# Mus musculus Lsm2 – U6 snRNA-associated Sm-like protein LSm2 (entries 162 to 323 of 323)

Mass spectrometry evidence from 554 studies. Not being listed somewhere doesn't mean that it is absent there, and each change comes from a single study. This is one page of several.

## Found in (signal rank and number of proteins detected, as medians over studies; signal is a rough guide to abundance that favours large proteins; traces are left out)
- intestine: #2500 of 7600 (3 studies, 1000 to 4100)
- C2C12 myotubes: #2100 of 5400 (2 studies, 1800 to 2400)
- blood myeloid cells: #2200 of 6000 (1 study)
- lung: #2300 of 6300 (14 studies, middle half 1900 to 2400)
- corpus callosum: #2100 of 5100 (2 studies, 1300 to 2800)
- immortalized macrophages: #2000 of 4900 (1 study)
- RAW264.7 cells: #2100 of 5100 (4 studies, 1100 to 3800)
- CLU177 cells: #1900 of 4100 (1 study)
- CT26 cells: #1300 of 2100 (1 study)
- spleen B cells: #2300 of 5900 (2 studies, 1500 to 3000)
- alveolar macrophages: #1900 of 4000 (1 study)
- heart left ventricle: #1800 of 3500 (2 studies, 1400 to 2100)
- brainstem: #2100 of 5000 (2 studies, 1500 to 2700)
- ileum: #1800 of 3800 (2 studies, 920 to 2800)
- Th2 cells: #2500 of 7200 (2 studies, 2100 to 3000)
- cortical neurons: #2200 of 5200 (6 studies, 830 to 3800)
- sublingual gland: #1900 of 3900 (1 study)
- MIN6 cells: #2800 of 8300 (1 study)
- submandibular gland: #1900 of 3900 (1 study)
- pericytes: #2200 of 5000 (1 study)
- AML cells: #2300 of 5600 (1 study)
- E0771 cells: #2400 of 6000 (1 study)
- Pfa1 embryonic fibroblasts: #1600 of 2800 (1 study)
- Y1 cells: #1800 of 3400 (1 study)
- skin fibroblasts: #2300 of 5400 (1 study)
- spinal cord: #1800 of 3400 (4 studies, 1500 to 2800)
- RAW264.7 cells (Mus musculus with Streptococcus suis): #1700 of 2800 (1 study)
- kidney: #2400 of 5800 (17 studies, middle half 1700 to 3000)
- T-cell blasts: #2100 of 4100 (1 study)
- hypothalamus: #2600 of 6700 (4 studies, 880 to 4100)
- stomach: #2800 of 7700 (3 studies, 2600 to 3200)
- thoracic aorta: #2900 of 7900 (1 study)
- synovial fluid cells: #1900 of 3100 (1 study)
- osteoclasts: #1900 of 3400 (1 study)
- visceral adipose tissue: #2700 of 6300 (2 studies, 2300 to 3000)
- heart: #2200 of 4300 (16 studies, middle half 1700 to 2800)
- colon: #2100 of 3900 (9 studies, middle half 2000 to 2300)
- subcutaneous white adipose tissue: #2700 of 6100 (3 studies, 2600 to 3100)
- frontal cortex: #2500 of 5400 (2 studies, 2100 to 2900)
- liver sinusoidal endothelial cells: #2800 of 6500 (1 study)
- right ventricle: #2500 of 5100 (1 study)
- forepaw: #2000 of 3500 (1 study)
- lymph node T cells: #2900 of 7000 (1 study)
- skeletal muscle: #2100 of 3700 (8 studies, middle half 1900 to 2500)
- bEnd.3 cells: #2500 of 5300 (2 studies, 1800 to 3300)
- MH22a cells: #2800 of 6300 (1 study)
- cecum: #2300 of 4200 (1 study)
- liver: #2600 of 5600 (50 studies, middle half 2100 to 3200)
- cerebral cortex: #2700 of 5600 (8 studies, middle half 2100 to 2900)
- spinal cord stem cell cultures: #2500 of 4900 (1 study)
- nucleus pulposus: #2400 of 4300 (1 study)
- reprogrammed hepatocytes: #2200 of 3800 (1 study)
- heart infarct border zone: #2000 of 2900 (1 study)
- tibialis anterior muscle: #2000 of 3000 (1 study)
- glomeruli: #3600 of 9700 (1 study)
- J774A.1 cells: #2800 of 5900 (1 study)
- forearm bone: #3000 of 6400 (1 study)
- brain: #2900 of 6000 (29 studies, middle half 2400 to 3400)
- subcutaneous adipose tissue: #2900 of 6200 (2 studies, 2500 to 3300)
- embryo head: #3200 of 7400 (1 study)
- forebrain: #3200 of 7600 (1 study)
- lung adenocarcinoma cells: #2800 of 5500 (1 study)
- glomerular endothelial cells: #2400 of 4000 (1 study)
- diaphragm: #3000 of 6100 (1 study)
- alveolar type 2 cells: #2300 of 3700 (1 study)
- distal colon: #3000 of 6000 (1 study)
- brown adipose tissue: #2900 of 5600 (6 studies, 1600 to 3300)
- pelvis: #3000 of 6100 (1 study)
- lung tumor: #2700 of 5000 (2 studies, 2300 to 3200)
- proximal colon: #3000 of 5900 (1 study)
- epididymal white adipose tissue: #2900 of 5500 (4 studies, 2200 to 3100)
- gonadal adipose tissue: #3100 of 6400 (1 study)
- muscle: #2300 of 3500 (1 study)
- N9 microglia: #3100 of 6300 (1 study)
- right atrium: #2900 of 5500 (1 study)
- striatum: #3400 of 7200 (4 studies, 1800 to 5400)
- mesangial cells: #2300 of 3500 (1 study)
- gastric epithelial cells: #2600 of 4400 (1 study)
- hippocampus: #3000 of 5700 (18 studies, middle half 2400 to 3200)
- cortico-hippocampal neurons: #2500 of 3800 (1 study)
- left atrium: #3000 of 5500 (1 study)
- colon epithelial cells: #2800 of 4700 (5 studies, 880 to 3700)
- immortalized bone marrow-derived macrophages: #2900 of 5100 (3 studies, 1500 to 3100)
- BMA3.1A7 cells: #3000 of 5500 (1 study)
- ML-1 cells: #3400 of 7000 (1 study)
- gastrocnemius muscle: #2700 of 4300 (2 studies, 2100 to 3400)
- soleus muscle: #2900 of 4900 (4 studies, 2600 to 3200)
- left ventricle: #3000 of 5100 (2 studies, 2500 to 3500)
- Ba/F3 cells: #2900 of 4900 (3 studies, 980 to 3100)
- femur: #3300 of 6200 (1 study)
- hippocampal neurons: #3600 of 7300 (2 studies, 2900 to 4300)
- calvaria: #2900 of 4600 (1 study)
- thalamus: #4000 of 8800 (1 study)
- lineage-negative bone marrow cells: #2800 of 4000 (1 study)
- colon epithelium (Mus musculus with Citrobacter rodentium): #3500 of 6300 (1 study)
- cardiomyocytes: #3400 of 5800 (2 studies, 3100 to 3600)
- nucleus accumbens: #3200 of 5400 (1 study)
- bone marrow inflammatory monocytes: #3600 of 6700 (1 study)
- prefrontal cortex: #3600 of 6200 (3 studies, 2900 to 3800)
- adipose tissue: #3700 of 6500 (1 study)
- spinal cord neural stem cells: #3400 of 5400 (1 study)
- NSC-34 cells: #3700 of 6300 (1 study)
- hippocampal graft (Homo sapiens with Mus musculus): #4200 of 7600 (1 study)
- primary neurons: #4600 of 9200 (1 study)
- gonadal white adipocytes: #4600 of 7600 (1 study)
- cortical astrocytes: #4500 of 6500 (1 study)

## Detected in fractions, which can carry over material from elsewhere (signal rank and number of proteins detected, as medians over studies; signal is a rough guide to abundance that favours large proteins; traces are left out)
- brain microvessels, microvascular fragments: #390 of 9100 (1 study)
- C2C12 cells, nucleus: #330 of 5800 (1 study)
- brain, nucleus: #310 of 3100 (1 study)
- liver, nucleus: #410 of 2800 (1 study)
- C2C12 cells, cytoplasm: #910 of 6900 (1 study)
- pachytene/diplotene/diakinesis spermatocytes, chromatin: #490 of 2000 (1 study)
- pluripotent stem cells, chromatin: #850 of 5600 (1 study)
- cancer-associated fibroblasts, culture medium: #720 of 3400 (1 study)
- forebrain excitatory neurons, nucleus: #620 of 2100 (1 study)
- embryonic stem cells, nucleus: #1000 of 5400 (2 studies, 700 to 1400)
- bone marrow, cytoplasm: #1200 of 7300 (1 study)
- frontal cortex, synaptosomes: #900 of 3100 (1 study)
- gonadal white adipocytes, culture medium: #1700 of 6900 (1 study)
- bone marrow, membranes: #2300 of 8500 (1 study)

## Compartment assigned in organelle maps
- nucleus: liver

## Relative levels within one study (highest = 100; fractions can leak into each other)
- thymus 100, spleen 97, lung 44
- brain nucleus 100, liver nucleus 63, brain pericentric heterochromatin 1, liver pericentric heterochromatin 1
- microglia 100, BV-2 cells 79, cultured microglia 25
- cerebellum 100, septum 68, striatum 63, tectum 61, down to hippocampus 40
- fractions of 4T1 cells: large extracellular vesicles 100, 2800 g pellet 63, small extracellular vesicles 62, blebbisomes 45, down to motile vesicles 25

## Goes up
- unilateral ureteral obstruction vs sham operation, in kidney of adult mice: 1.8× (n=5)
- Ndufs4 knockout vs non-targeting control, in allograft tumors of mouse melanoma cells grown in C57BL/6 mice: 1.5× (n=4)
- postnatal day 5 vs day 2, in oocytes isolated from mouse ovaries: 1.6× (n=6)

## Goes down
- LPS + IL-4 stimulation vs naive, in primary B cells from mouse lymph nodes, activated in culture: 2.7× (n=3)
- rapamycin vs no rapamycin, both with anti-IgM + anti-CD40 + IL-4, in primary B cells from mouse lymph nodes, activated in culture: 1.9× (n=3)
- LPS and IL-4 (24 h) vs naive, in CD19+ B cells sorted from lymph nodes of adult C57BL/6 mice: 1.6× (n=3)
- anti-CD40 + IL-4 (40 h) vs naive, in B cells purified from lymph nodes of adult C57BL/6 mice: 2.1× (n=3)
- anti-IgM + anti-CD40 + IL-4 (40 h) vs naive, in B cells purified from lymph nodes of adult C57BL/6 mice: 1.5× (n=3)
- anti-IgM + IL-4 (40 h) vs naive, in B cells purified from lymph nodes of adult C57BL/6 mice: 1.8× (n=3)
- mTOR inhibitor (5 days) vs normal E4.5, in single pre-implantation mouse embryos: 1.5× (n=4)
- CD3/CD28 activation for 48 h vs non-stimulated, empty vector, in primary CD4+ T cells from mice transduced with an empty vector: 1.6× (n=4)
- C. rodentium-attached vs non-attached cells, wild-type infection at 6 dpi, in EpCAM+ colonic epithelial cells sorted from distal colon of C57BL/6 mice: 1.4× (n=3)
- C. rodentium-attached vs non-attached cells, CRM12 infection at 6 dpi, in EpCAM+ colonic epithelial cells sorted from distal colon of C57BL/6 mice: 1.5× (n=3)
- serum/LIF steady state vs 2iL ground state, in mouse E14Tg2a embryonic stem cells: 1.8× (n=3)
- 2iL to serum/LIF for 3 days vs 2iL, in mouse E14Tg2a embryonic stem cells: 1.7× (n=3)
- 2iL to serum/LIF for 7 days vs 2iL, in mouse E14Tg2a embryonic stem cells: 1.5× (n=3)
- 4 weeks vs 1 week of age, in kidney of C57BL/6J mice: 1.5× (n=10)
- high-fat diet, L-NAME and chronic hypoxia vs standard chow diet, in left ventricle of adult mice: 2.1× (n=5)
- P0 vs E17, in neocortex lysate of CD-1 mice: 1.6× (n=3)
- ERK inhibitor (24 h) vs DMSO, in primary myoblasts isolated from mouse gastrocnemius muscle and expanded in culture: 1.6× (n=3)
- Ube2h conditional knockout (Vav1-Cre) vs wild type, in sorted blood reticulocytes of mice: 1.3× (n=3)
- activated (CD11a-positive) vs control (CD11a-negative) CD4+ T cells, in wild-type mice, in flow-sorted splenic CD4+ T cells from Plasmodium chabaudi-infected mice at day 6 of infection: 1.5× (n=3)

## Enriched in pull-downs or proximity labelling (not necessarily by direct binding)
- 5' triphosphate dsRNA vs 5' hydroxyl dsRNA, in nucleic acid affinity pull-downs from lysates of mouse RAW 264.7 macrophages: 4.7× (n=4)
- 5' cap0 dsRNA vs 5' hydroxyl dsRNA, in nucleic acid affinity pull-downs from lysates of mouse RAW 264.7 macrophages: 12× (n=4)

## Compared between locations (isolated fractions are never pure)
- MoVes vs small EVs, in extracellular vesicles from mouse 4T1 breast cancer cells: 2.3× lower (n=3)
- MoVes vs large EVs, in extracellular vesicles from mouse 4T1 breast cancer cells: 4.6× lower (n=3)
- pericentric heterochromatin vs whole nuclei, brain, in Mus musculus brain: 61× lower (n=3)
- isolated brain endothelial cells vs full brain tissue, in Mus musculus: 2.2× higher (n=4)
- cerebellum vs frontal cortex, in Mus musculus: 2× higher (n=8)
- dentate gyrus granule cells vs CA pyramidal cells, in Mus musculus: 1.9× higher (n=2)
- kidney vs liver, ZT4, in Mus musculus nuclear extract: 2.1× higher (n=3)
- pericentric heterochromatin vs whole nuclei, liver, in Mus musculus liver: 81× lower (n=3)
- lung vs kidney, in Mus musculus: quantified only in lung (n=3)
- pDC vs cDC2, in Mus musculus: 2.4× higher (n=4)
- outer nuclear layer vs photoreceptor segments, in control mice, in Mus musculus: 1.8× higher (n=6)

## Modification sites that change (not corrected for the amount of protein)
- Y35 phosphotyrosine (O35900): Fgfr2 lacking exon 18 vs full-length Fgfr2, in mouse NMuMG mammary epithelial cells stably expressing the indicated construct: 2.4× higher (n=3)